Title: NAD-dependent epimerase/dehydratase domain-containing protein (LOC101253094), Solanum lycopersicum

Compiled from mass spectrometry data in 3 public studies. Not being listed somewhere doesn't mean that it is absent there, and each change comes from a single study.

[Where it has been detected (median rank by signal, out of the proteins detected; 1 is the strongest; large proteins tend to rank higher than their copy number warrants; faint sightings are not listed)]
leaf; #42 of 2100 (1 study)

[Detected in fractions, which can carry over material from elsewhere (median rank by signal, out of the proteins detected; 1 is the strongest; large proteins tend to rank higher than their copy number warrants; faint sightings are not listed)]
leaf, apoplast; #110 of 520 (1 study)
phloem exudate; #400 of 1900 (1 study)